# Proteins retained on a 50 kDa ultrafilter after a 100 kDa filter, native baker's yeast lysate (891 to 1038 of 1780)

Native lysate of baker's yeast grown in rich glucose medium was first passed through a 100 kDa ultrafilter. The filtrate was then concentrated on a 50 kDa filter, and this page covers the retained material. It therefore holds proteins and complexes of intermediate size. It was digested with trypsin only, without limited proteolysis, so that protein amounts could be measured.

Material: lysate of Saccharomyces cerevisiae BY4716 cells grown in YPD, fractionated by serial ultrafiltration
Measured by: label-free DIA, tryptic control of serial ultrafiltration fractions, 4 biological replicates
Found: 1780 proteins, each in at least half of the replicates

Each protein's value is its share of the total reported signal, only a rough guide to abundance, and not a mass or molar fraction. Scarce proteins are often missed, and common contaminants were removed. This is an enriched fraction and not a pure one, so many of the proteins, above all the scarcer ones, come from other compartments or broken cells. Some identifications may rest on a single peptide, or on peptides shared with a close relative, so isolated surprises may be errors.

{"gene": "CMP2", "accession": "P14747", "name": "Serine/threonine-protein phosphatase 2B catalytic subunit A2", "amount (ppm)": 50, "annotated_in": ""}
{"gene": "WSC2", "accession": "P53832", "name": "Cell wall integrity and stress response component 2", "amount (ppm)": 50, "annotated_in": "cell membrane"}
{"gene": "PGD1", "accession": "P40356", "name": "Mediator of RNA polymerase II transcription subunit 3", "amount (ppm)": 50, "annotated_in": "nucleus"}
{"gene": "RPA49", "accession": "Q01080", "name": "DNA-directed RNA polymerase I subunit RPA49", "amount (ppm)": 50, "annotated_in": "nucleus and nucleolus"}
{"gene": "ELC1", "accession": "Q03071", "name": "Elongin-C", "amount (ppm)": 50, "annotated_in": "cytoplasm and nucleus"}
{"gene": "RHO1", "accession": "P06780", "name": "GTP-binding protein RHO1", "amount (ppm)": 50, "annotated_in": "cell membrane and endosome membrane"}
{"gene": "ECM4", "accession": "P36156", "name": "Glutathione S-transferase omega-like 2", "amount (ppm)": 50, "annotated_in": "cytoplasm"}
{"gene": "KRS1", "accession": "P15180", "name": "Lysine--tRNA ligase, cytoplasmic", "amount (ppm)": 50, "annotated_in": "cytoplasm"}
{"gene": "STF2", "accession": "P16965", "name": "ATPase-stabilizing factor 15 kDa protein", "amount (ppm)": 50, "annotated_in": "mitochondrion and cytoplasm"}
{"gene": "SLG1", "accession": "P54867", "name": "Protein SLG1", "amount (ppm)": 50, "annotated_in": "cell membrane"}
{"gene": "SKG6", "accession": "P32900", "name": "Protein SKG6", "amount (ppm)": 50, "annotated_in": "membrane"}
{"gene": "TDA1", "accession": "Q03533", "name": "Serine/threonine-protein kinase TDA1", "amount (ppm)": 49, "annotated_in": "cytoplasm and nucleus"}
{"gene": "FAA4", "accession": "P47912", "name": "Long-chain-fatty-acid--CoA ligase 4", "amount (ppm)": 49, "annotated_in": "lipid droplet"}
{"gene": "SNU13", "accession": "P39990", "name": "13 kDa ribonucleoprotein-associated protein", "amount (ppm)": 49, "annotated_in": "nucleus and nucleolus"}
{"gene": "GET2", "accession": "P40056", "name": "Golgi to ER traffic protein 2", "amount (ppm)": 49, "annotated_in": "endoplasmic reticulum and Golgi"}
{"gene": "DAD1", "accession": "Q12248", "name": "DASH complex subunit DAD1", "amount (ppm)": 49, "annotated_in": "nucleus and cytoplasm"}
{"gene": "TCO89", "accession": "Q08921", "name": "Target of rapamycin complex 1 subunit TCO89", "amount (ppm)": 49, "annotated_in": "cell membrane and vacuole"}
{"gene": "RPS26A", "accession": "P39938", "name": "Small ribosomal subunit protein eS26A", "amount (ppm)": 49, "annotated_in": "cytoplasm"}
{"gene": "NUT2", "accession": "Q06213", "name": "Mediator of RNA polymerase II transcription subunit 10", "amount (ppm)": 49, "annotated_in": "nucleus"}
{"gene": "SLF1", "accession": "Q12034", "name": "Protein SLF1", "amount (ppm)": 49, "annotated_in": ""}
{"gene": "YKR070W", "accession": "P36151", "name": "Mitochondrial hydrolase YKR070W", "amount (ppm)": 49, "annotated_in": "mitochondrion"}
{"gene": "ACF4", "accession": "P47129", "name": "Assembly-complementing factor 4", "amount (ppm)": 49, "annotated_in": ""}
{"gene": "YDR341C", "accession": "Q05506", "name": "Arginine--tRNA ligase, cytoplasmic", "amount (ppm)": 49, "annotated_in": "cytoplasm and cytosol"}
{"gene": "CIT1", "accession": "P00890", "name": "Citrate synthase, mitochondrial", "amount (ppm)": 49, "annotated_in": "mitochondrion"}
{"gene": "HPC2", "accession": "Q01448", "name": "Histone promoter control protein 2", "amount (ppm)": 49, "annotated_in": "nucleus and chromosome"}
{"gene": "BIR1", "accession": "P47134", "name": "Chromosomal passenger complex protein BIR1", "amount (ppm)": 49, "annotated_in": ""}
{"gene": "IDH1", "accession": "P28834", "name": "Isocitrate dehydrogenase [NAD] subunit 1, mitochondrial", "amount (ppm)": 49, "annotated_in": "mitochondrion"}
{"gene": "BSP1", "accession": "Q06604", "name": "F-actin capping regulator BSP1", "amount (ppm)": 49, "annotated_in": "cytoplasm and cytoskeleton"}
{"gene": "FUM1", "accession": "P08417", "name": "Fumarate hydratase, mitochondrial", "amount (ppm)": 48, "annotated_in": "mitochondrion and cytoplasm"}
{"gene": "SVF1", "accession": "Q05515", "name": "Ceramide-binding protein SVF1", "amount (ppm)": 48, "annotated_in": "Golgi and endoplasmic reticulum"}
{"gene": "RAD14", "accession": "P28519", "name": "DNA repair protein RAD14", "amount (ppm)": 48, "annotated_in": "nucleus"}
{"gene": "ESF1", "accession": "Q06344", "name": "Pre-rRNA-processing protein ESF1", "amount (ppm)": 48, "annotated_in": "nucleus and nucleolus"}
{"gene": "SNQ2", "accession": "P32568", "name": "Protein SNQ2", "amount (ppm)": 48, "annotated_in": "membrane"}
{"gene": "YJR142W", "accession": "P47173", "name": "Uncharacterized protein YJR142W", "amount (ppm)": 48, "annotated_in": ""}
{"gene": "SDS22", "accession": "P36047", "name": "Protein phosphatase 1 regulatory subunit SDS22", "amount (ppm)": 48, "annotated_in": "nucleus"}
{"gene": "HCA4", "accession": "P20448", "name": "ATP-dependent RNA helicase HCA4", "amount (ppm)": 48, "annotated_in": "nucleus and nucleolus"}
{"gene": "SPT5", "accession": "P27692", "name": "Transcription elongation factor SPT5", "amount (ppm)": 48, "annotated_in": "nucleus and mitochondrion"}
{"gene": "YUH1", "accession": "P35127", "name": "Ubiquitin carboxyl-terminal hydrolase YUH1", "amount (ppm)": 48, "annotated_in": ""}
{"gene": "SLY1", "accession": "P22213", "name": "Protein SLY1", "amount (ppm)": 47, "annotated_in": "cytoplasm and membrane"}
{"gene": "DAP1", "accession": "Q12091", "name": "Damage response protein 1", "amount (ppm)": 47, "annotated_in": ""}
{"gene": "HNT2", "accession": "P49775", "name": "Bis(5'-adenosyl)-triphosphatase", "amount (ppm)": 47, "annotated_in": "cytoplasm and nucleus"}
{"gene": "GGA2", "accession": "P38817", "name": "ADP-ribosylation factor-binding protein GGA2", "amount (ppm)": 47, "annotated_in": "Golgi"}
{"gene": "SMC3", "accession": "P47037", "name": "Structural maintenance of chromosomes protein 3", "amount (ppm)": 47, "annotated_in": "nucleus and chromosome"}
{"gene": "MET12", "accession": "P46151", "name": "Methylenetetrahydrofolate reductase 1", "amount (ppm)": 47, "annotated_in": ""}
{"gene": "RPL1A/RPL1B", "accession": "P0CX43", "name": "Large ribosomal subunit protein uL1A", "amount (ppm)": 47, "annotated_in": "cytoplasm"}
{"gene": "PDR16", "accession": "P53860", "name": "Phosphatidylinositol transfer protein PDR16", "amount (ppm)": 47, "annotated_in": "lipid droplet and microsome membrane"}
{"gene": "RPC40", "accession": "P07703", "name": "DNA-directed RNA polymerases I and III subunit RPAC1", "amount (ppm)": 47, "annotated_in": "nucleus and nucleolus"}
{"gene": "URM1", "accession": "P40554", "name": "Ubiquitin-related modifier 1", "amount (ppm)": 47, "annotated_in": "cytoplasm and nucleus"}
{"gene": "BEM2", "accession": "P39960", "name": "GTPase-activating protein BEM2/IPL2", "amount (ppm)": 47, "annotated_in": ""}
{"gene": "IST1", "accession": "P53843", "name": "Vacuolar protein sorting-associated protein IST1", "amount (ppm)": 47, "annotated_in": "cytoplasm and endosome"}
{"gene": "ROD1", "accession": "Q02805", "name": "Protein ROD1", "amount (ppm)": 47, "annotated_in": "membrane"}
{"gene": "MED4", "accession": "Q12343", "name": "Mediator of RNA polymerase II transcription subunit 4", "amount (ppm)": 46, "annotated_in": "nucleus"}
{"gene": "SCY1", "accession": "P53009", "name": "Protein kinase-like protein SCY1", "amount (ppm)": 46, "annotated_in": ""}
{"gene": "SUM1", "accession": "P46676", "name": "Suppressor of mar1-1 protein", "amount (ppm)": 46, "annotated_in": "nucleus"}
{"gene": "TRP2", "accession": "P00899", "name": "Anthranilate synthase component 1", "amount (ppm)": 46, "annotated_in": ""}
{"gene": "FSH1", "accession": "P38777", "name": "Family of serine hydrolases 1", "amount (ppm)": 46, "annotated_in": "cytoplasm and nucleus"}
{"gene": "RSC8", "accession": "P43609", "name": "Chromatin structure-remodeling complex protein RSC8", "amount (ppm)": 46, "annotated_in": "nucleus"}
{"gene": "RPL35A/RPL35B", "accession": "P0CX84", "name": "Large ribosomal subunit protein uL29A", "amount (ppm)": 46, "annotated_in": "cytoplasm"}
{"gene": "FAR8", "accession": "Q05040", "name": "Factor arrest protein 8", "amount (ppm)": 46, "annotated_in": "cytoplasm and endoplasmic reticulum"}
{"gene": "PET9", "accession": "P18239", "name": "ADP,ATP carrier protein 2", "amount (ppm)": 46, "annotated_in": "mitochondrion"}
{"gene": "SOK1", "accession": "P40317", "name": "Protein SOK1", "amount (ppm)": 46, "annotated_in": "nucleus"}
{"gene": "STE3", "accession": "P06783", "name": "Pheromone a factor receptor", "amount (ppm)": 46, "annotated_in": "membrane"}
{"gene": "VAM7", "accession": "P32912", "name": "Vacuolar morphogenesis protein 7", "amount (ppm)": 46, "annotated_in": "vacuole"}
{"gene": "PDP3", "accession": "Q06188", "name": "NuA3 HAT complex component PDP3", "amount (ppm)": 46, "annotated_in": "nucleus and cytoplasm"}
{"gene": "DED1", "accession": "P06634", "name": "ATP-dependent RNA helicase DED1", "amount (ppm)": 46, "annotated_in": "cytoplasm"}
{"gene": "TIP41", "accession": "Q12199", "name": "Type 2A phosphatase activator TIP41", "amount (ppm)": 46, "annotated_in": "cytoplasm and nucleus"}
{"gene": "SER2", "accession": "P42941", "name": "Phosphoserine phosphatase", "amount (ppm)": 46, "annotated_in": ""}
{"gene": "SIL1", "accession": "Q08199", "name": "Nucleotide exchange factor SIL1", "amount (ppm)": 46, "annotated_in": "endoplasmic reticulum"}
{"gene": "HAL5", "accession": "P38970", "name": "Serine/threonine-protein kinase HAL5", "amount (ppm)": 45, "annotated_in": ""}
{"gene": "RDS3", "accession": "Q06835", "name": "Pre-mRNA-splicing factor RDS3", "amount (ppm)": 45, "annotated_in": "nucleus"}
{"gene": "IRC24", "accession": "P40580", "name": "Benzil reductase ((S)-benzoin forming) IRC24", "amount (ppm)": 45, "annotated_in": ""}
{"gene": "ZIM17", "accession": "P42844", "name": "Mitochondrial protein import protein ZIM17", "amount (ppm)": 45, "annotated_in": "mitochondrion"}
{"gene": "MLC2", "accession": "Q06580", "name": "Myosin light chain 2", "amount (ppm)": 45, "annotated_in": "bud neck"}
{"gene": "SEC18", "accession": "P18759", "name": "Vesicular-fusion protein SEC18", "amount (ppm)": 45, "annotated_in": "cytoplasm"}
{"gene": "ZDS1", "accession": "P50111", "name": "Protein ZDS1", "amount (ppm)": 45, "annotated_in": "cytoplasm"}
{"gene": "ADE12", "accession": "P80210", "name": "Adenylosuccinate synthetase", "amount (ppm)": 45, "annotated_in": "cytoplasm"}
{"gene": "OSM1", "accession": "P21375", "name": "Fumarate reductase 2", "amount (ppm)": 45, "annotated_in": "mitochondrion"}
{"gene": "ADP1", "accession": "P25371", "name": "Probable ATP-dependent permease", "amount (ppm)": 45, "annotated_in": "endoplasmic reticulum"}
{"gene": "SSS1", "accession": "P35179", "name": "Protein transport protein SSS1", "amount (ppm)": 45, "annotated_in": "endoplasmic reticulum"}
{"gene": "RNR1", "accession": "P21524", "name": "Ribonucleoside-diphosphate reductase large chain 1", "amount (ppm)": 45, "annotated_in": "cytoplasm"}
{"gene": "SGN1", "accession": "P40561", "name": "RNA-binding protein SGN1", "amount (ppm)": 44, "annotated_in": "cytoplasm"}
{"gene": "PHO88", "accession": "P38264", "name": "SRP-independent targeting protein 3", "amount (ppm)": 44, "annotated_in": "endoplasmic reticulum and mitochondrion"}
{"gene": "RPC11", "accession": "Q04307", "name": "DNA-directed RNA polymerase III subunit RPC10", "amount (ppm)": 44, "annotated_in": "nucleus and nucleolus"}
{"gene": "YCR016W", "accession": "P25617", "name": "Uncharacterized protein YCR016W", "amount (ppm)": 44, "annotated_in": ""}
{"gene": "RPC53", "accession": "P25441", "name": "DNA-directed RNA polymerase III subunit RPC4", "amount (ppm)": 44, "annotated_in": "nucleus"}
{"gene": "YCR087C-A", "accession": "P37263", "name": "UPF0743 protein YCR087C-A", "amount (ppm)": 44, "annotated_in": "nucleus and nucleolus"}
{"gene": "VTS1", "accession": "Q08831", "name": "RNA-binding protein VTS1", "amount (ppm)": 44, "annotated_in": "cytoplasm and cytosol"}
{"gene": "TMA16", "accession": "Q08687", "name": "Translation machinery-associated protein 16", "amount (ppm)": 44, "annotated_in": "nucleus"}
{"gene": "LSC1", "accession": "P53598", "name": "Succinate--CoA ligase [ADP-forming] subunit alpha, mitochondrial", "amount (ppm)": 44, "annotated_in": "mitochondrion"}
{"gene": "ESC1", "accession": "Q03661", "name": "Silent chromatin protein ESC1", "amount (ppm)": 44, "annotated_in": "nucleus"}
{"gene": "RPN11", "accession": "P43588", "name": "Ubiquitin carboxyl-terminal hydrolase RPN11", "amount (ppm)": 44, "annotated_in": ""}
{"gene": "APL5", "accession": "Q08951", "name": "AP-3 complex subunit delta", "amount (ppm)": 44, "annotated_in": "Golgi and cytoplasmic vesicle"}
{"gene": "ETR1", "accession": "P38071", "name": "Enoyl-[acyl-carrier-protein] reductase, mitochondrial", "amount (ppm)": 44, "annotated_in": "mitochondrion"}
{"gene": "CPR7", "accession": "P47103", "name": "Peptidyl-prolyl cis-trans isomerase CYP7", "amount (ppm)": 44, "annotated_in": ""}
{"gene": "ADH3", "accession": "P07246", "name": "Alcohol dehydrogenase 3, mitochondrial", "amount (ppm)": 43, "annotated_in": "mitochondrion"}
{"gene": "CST6", "accession": "P40535", "name": "ATF/CREB activator 2", "amount (ppm)": 43, "annotated_in": "nucleus"}
{"gene": "PSP2", "accession": "P50109", "name": "Protein PSP2", "amount (ppm)": 43, "annotated_in": "cytoplasm and p-body"}
{"gene": "URA5", "accession": "P13298", "name": "Orotate phosphoribosyltransferase 1", "amount (ppm)": 43, "annotated_in": ""}
{"gene": "GIR2", "accession": "Q03768", "name": "Protein GIR2", "amount (ppm)": 43, "annotated_in": ""}
{"gene": "YER079W", "accession": "P40052", "name": "Uncharacterized protein YER079W", "amount (ppm)": 43, "annotated_in": ""}
{"gene": "ATP7", "accession": "P30902", "name": "ATP synthase subunit d, mitochondrial", "amount (ppm)": 43, "annotated_in": "mitochondrion"}
{"gene": "YTA7", "accession": "P40340", "name": "ATPase histone chaperone YTA7", "amount (ppm)": 43, "annotated_in": "chromosome and centromere"}
{"gene": "OSH7", "accession": "P38755", "name": "Oxysterol-binding protein homolog 7", "amount (ppm)": 43, "annotated_in": "cytoplasm and cell membrane"}
{"gene": "SRP40", "accession": "P32583", "name": "Suppressor protein SRP40", "amount (ppm)": 43, "annotated_in": ""}
{"gene": "CET1", "accession": "O13297", "name": "mRNA-capping enzyme subunit beta", "amount (ppm)": 43, "annotated_in": "nucleus"}
{"gene": "SDA1", "accession": "P53313", "name": "Protein SDA1", "amount (ppm)": 43, "annotated_in": "nucleus and nucleolus"}
{"gene": "DDI1", "accession": "P40087", "name": "DNA damage-inducible protein 1", "amount (ppm)": 42, "annotated_in": "cytoplasm and cell membrane"}
{"gene": "TOM5", "accession": "P80967", "name": "Mitochondrial import receptor subunit TOM5", "amount (ppm)": 42, "annotated_in": "mitochondrion"}
{"gene": "RPS2", "accession": "P25443", "name": "Small ribosomal subunit protein uS5", "amount (ppm)": 42, "annotated_in": "cytoplasm and nucleus"}
{"gene": "UTP14", "accession": "Q04500", "name": "U3 small nucleolar RNA-associated protein 14", "amount (ppm)": 42, "annotated_in": "nucleus and nucleolus"}
{"gene": "CPR2", "accession": "P23285", "name": "Peptidyl-prolyl cis-trans isomerase B", "amount (ppm)": 42, "annotated_in": "secreted"}
{"gene": "RUB1", "accession": "Q03919", "name": "NEDD8-like protein RUB1", "amount (ppm)": 42, "annotated_in": ""}
{"gene": "PIB1", "accession": "Q06651", "name": "E3 ubiquitin-protein ligase PIB1", "amount (ppm)": 42, "annotated_in": "endosome membrane and vacuole"}
{"gene": "CCT6", "accession": "P39079", "name": "T-complex protein 1 subunit zeta", "amount (ppm)": 42, "annotated_in": "cytoplasm"}
{"gene": "CSA1", "accession": "Q06616", "name": "CDC5 pindle pole body anchor protein 1", "amount (ppm)": 42, "annotated_in": "nucleus and cytoplasm"}
{"gene": "RQC2", "accession": "Q12532", "name": "Ribosome quality control complex subunit 2", "amount (ppm)": 42, "annotated_in": "cytoplasm"}
{"gene": "RPS20", "accession": "P38701", "name": "Small ribosomal subunit protein uS10", "amount (ppm)": 42, "annotated_in": "cytoplasm"}
{"gene": "ACM1", "accession": "Q08981", "name": "APC/C-CDH1 modulator 1", "amount (ppm)": 42, "annotated_in": ""}
{"gene": "SMC2", "accession": "P38989", "name": "Structural maintenance of chromosomes protein 2", "amount (ppm)": 42, "annotated_in": "nucleus and cytoplasm"}
{"gene": "RLP24", "accession": "Q07915", "name": "Ribosome biogenesis protein RLP24", "amount (ppm)": 42, "annotated_in": "cytoplasm and nucleus"}
{"gene": "SHM1", "accession": "P37292", "name": "Serine hydroxymethyltransferase, mitochondrial", "amount (ppm)": 42, "annotated_in": "mitochondrion"}
{"gene": "YER034W", "accession": "P40022", "name": "Uncharacterized protein YER034W", "amount (ppm)": 41, "annotated_in": ""}
{"gene": "MSL5", "accession": "Q12186", "name": "Branchpoint-bridging protein", "amount (ppm)": 41, "annotated_in": "nucleus"}
{"gene": "PAR32", "accession": "Q12515", "name": "Protein PAR32", "amount (ppm)": 41, "annotated_in": "cytoplasm"}
{"gene": "WRS1", "accession": "Q12109", "name": "Tryptophan--tRNA ligase, cytoplasmic", "amount (ppm)": 41, "annotated_in": "cytoplasm"}
{"gene": "SNA4", "accession": "Q07549", "name": "Protein SNA4", "amount (ppm)": 41, "annotated_in": "vacuole"}
{"gene": "CBC2", "accession": "Q08920", "name": "Nuclear cap-binding protein subunit 2", "amount (ppm)": 41, "annotated_in": "nucleus and cytoplasm"}
{"gene": "NBP2", "accession": "Q12163", "name": "NAP1-binding protein 2", "amount (ppm)": 41, "annotated_in": "cytoplasm"}
{"gene": "IOC3", "accession": "P43596", "name": "ISWI one complex protein 3", "amount (ppm)": 41, "annotated_in": "nucleus"}
{"gene": "RPL6A", "accession": "Q02326", "name": "Large ribosomal subunit protein eL6A", "amount (ppm)": 41, "annotated_in": "cytoplasm"}
{"gene": "ISU2", "accession": "Q12056", "name": "Iron sulfur cluster assembly protein 2, mitochondrial", "amount (ppm)": 41, "annotated_in": "mitochondrion"}
{"gene": "PTC7", "accession": "P38797", "name": "Protein phosphatase 2C homolog 7, mitochondrial", "amount (ppm)": 41, "annotated_in": "mitochondrion"}
{"gene": "NPR1", "accession": "P22211", "name": "Nitrogen permease reactivator protein", "amount (ppm)": 41, "annotated_in": "cytoplasm"}
{"gene": "LTP1", "accession": "P40347", "name": "Low molecular weight phosphotyrosine protein phosphatase", "amount (ppm)": 41, "annotated_in": "cytoplasm"}
{"gene": "JSN1", "accession": "P47135", "name": "Protein JSN1", "amount (ppm)": 41, "annotated_in": ""}
{"gene": "LEU1", "accession": "P07264", "name": "3-isopropylmalate dehydratase", "amount (ppm)": 41, "annotated_in": ""}
{"gene": "COY1", "accession": "P34237", "name": "Protein CASP", "amount (ppm)": 41, "annotated_in": "Golgi"}
{"gene": "RRP3", "accession": "P38712", "name": "ATP-dependent rRNA helicase RRP3", "amount (ppm)": 40, "annotated_in": "nucleus"}
{"gene": "MSN2", "accession": "P33748", "name": "Zinc finger protein MSN2", "amount (ppm)": 40, "annotated_in": "cytoplasm and nucleus"}
{"gene": "SFL1", "accession": "P20134", "name": "Flocculation suppression protein", "amount (ppm)": 40, "annotated_in": "nucleus"}
{"gene": "RPB9", "accession": "P27999", "name": "DNA-directed RNA polymerase II subunit RPB9", "amount (ppm)": 40, "annotated_in": "nucleus and nucleolus"}
{"gene": "NOP12", "accession": "Q08208", "name": "Nucleolar protein 12", "amount (ppm)": 40, "annotated_in": "nucleus and nucleolus"}
{"gene": "CDC21", "accession": "P06785", "name": "Thymidylate synthase", "amount (ppm)": 40, "annotated_in": "nucleus"}
{"gene": "TMT1", "accession": "P32643", "name": "Trans-aconitate 3-methyltransferase", "amount (ppm)": 40, "annotated_in": "cytoplasm"}
{"gene": "DFG5", "accession": "Q05031", "name": "Mannan endo-1,6-alpha-mannosidase DFG5", "amount (ppm)": 40, "annotated_in": "cell membrane"}
{"gene": "ATP11", "accession": "P32453", "name": "Protein ATP11, mitochondrial", "amount (ppm)": 40, "annotated_in": "mitochondrion"}
{"gene": "YPT1", "accession": "P01123", "name": "GTP-binding protein YPT1", "amount (ppm)": 40, "annotated_in": "endoplasmic reticulum and Golgi"}
{"gene": "FAF1", "accession": "P40546", "name": "Protein FAF1", "amount (ppm)": 40, "annotated_in": "nucleus and nucleolus"}